Mus musculus Gjb3 (Gap junction beta-3 protein)

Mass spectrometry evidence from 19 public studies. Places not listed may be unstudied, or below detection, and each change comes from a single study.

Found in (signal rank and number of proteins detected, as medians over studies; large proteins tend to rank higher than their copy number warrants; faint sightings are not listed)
pluripotent stem cells — rank 2400 of 7000 (1 study)
blastocyst — rank 2400 of 4200 (1 study)
paw skin — rank 3400 of 6900 (2 studies, 2600 to 4200)
pancreatic cancer cells — rank 3800 of 7100 (1 study)
embryonic stem cells — rank 3700 of 5700 (6 studies, 1300 to 4200)

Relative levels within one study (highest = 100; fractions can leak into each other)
paw skin 100
fractions of 4T1 cells: motile vesicles 100, small extracellular vesicles 93, blebbisomes 58, large extracellular vesicles 18, down to 2800 g pellet 17

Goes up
blastocyst vs full-grown oocyte, in blastocysts from C57BL/6J female x PWK/PhJ male mice, cultured in vitro from 8-cell embryos vs full-grown oocytes of C57BL/6J female mice: quantified only in Blastocyst (n=2)
2i + LIF medium vs serum + LIF medium, in 46C mouse embryonic stem cells: 3.1x (n=2)
14-week-old vs 4-week-old females, in paw skin (dermis and epidermis) of C57BL/6J mice: 1.8x (n=4)

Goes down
FOXO inhibitor vs none, both under mTOR inhibitor for 5 days, in single pre-implantation mouse embryos: 3x (n=4)
wild-type C. rodentium-attached cells (6 dpi) vs uninfected, in EpCAM+ colonic epithelial cells sorted from distal colon of C57BL/6 mice: 2.7x (n=3)
CRM12 C. rodentium-attached cells (6 dpi) vs uninfected, in EpCAM+ colonic epithelial cells sorted from distal colon of C57BL/6 mice: 2.2x (n=3)
epiblast-like cells (48 h differentiation) vs naive embryonic stem cells, both wild type, in epiblast-like cells differentiated for 48 h from mouse J1 embryonic stem cells vs naive mouse J1 embryonic stem cells cultured in 2i/LIF: 40x (n=3)
Ctu1 knockout vs control, both with 50 nM rapamycin, in mouse EPP2 pancreatic cancer cells with doxycycline-induced Cas9: 2.4x (n=5)
Elp3 knockout vs control, both with 50 nM rapamycin, in mouse EPP2 pancreatic cancer cells with doxycycline-induced Cas9: 2.8x (n=5)
50 nM rapamycin (40 h) vs DMSO in Ctu1 knockout cells, in mouse EPP2 pancreatic cancer cells with doxycycline-induced Cas9: 2.7x (n=5)
50 nM rapamycin (40 h) vs DMSO in Elp3 knockout cells, in mouse EPP2 pancreatic cancer cells with doxycycline-induced Cas9: 2.4x (n=5)

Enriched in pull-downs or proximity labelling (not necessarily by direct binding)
LysoTag lysosome IP vs mock IP, wild-type VPS35, in anti-HA pull-downs from immortalized mouse embryonic fibroblasts: 9.3x (n=6)

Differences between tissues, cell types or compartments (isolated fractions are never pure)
MoVes vs large EVs, in extracellular vesicles from mouse 4T1 breast cancer cells: 4.8x higher (n=3)

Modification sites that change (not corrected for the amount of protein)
S257 phosphorylation (P28231): 6 h of epiblast-like cell induction vs untreated, in mouse embryonic stem cells (E14TG2a) differentiated towards epiblast-like cells: 5x lower (n=4)
S257 phosphorylation (P28231): 72 h of epiblast-like cell induction vs untreated, in mouse embryonic stem cells (E14TG2a) differentiated towards epiblast-like cells: quantified only in 0 min (n=4)
S263 phosphorylation (P28231): 1 h of epiblast-like cell induction vs untreated, in mouse embryonic stem cells (E14TG2a) differentiated towards epiblast-like cells: 3.4x lower (n=4)
S263 phosphorylation (P28231): 24 h of epiblast-like cell induction vs untreated, in mouse embryonic stem cells (E14TG2a) differentiated towards epiblast-like cells: 9.2x lower (n=4)
S263 phosphorylation (P28231): 72 h of epiblast-like cell induction vs untreated, in mouse embryonic stem cells (E14TG2a) differentiated towards epiblast-like cells: quantified only in 0 min (n=4)
S266 phosphorylation (P28231): 24 h of epiblast-like cell induction vs untreated, in mouse embryonic stem cells (E14TG2a) differentiated towards epiblast-like cells: 9.2x lower (n=4)
S266 phosphorylation (P28231): 72 h of epiblast-like cell induction vs untreated, in mouse embryonic stem cells (E14TG2a) differentiated towards epiblast-like cells: quantified only in 0 min (n=4)
T268 phosphorylation (P28231): 72 h of epiblast-like cell induction vs untreated, in mouse embryonic stem cells (E14TG2a) differentiated towards epiblast-like cells: quantified only in 0 min (n=4)
Y117 phosphotyrosine (P28231): Fgfr2 lacking exon 18 vs full-length Fgfr2, in mouse NMuMG mammary epithelial cells stably expressing the indicated construct: 2.9x lower (n=3)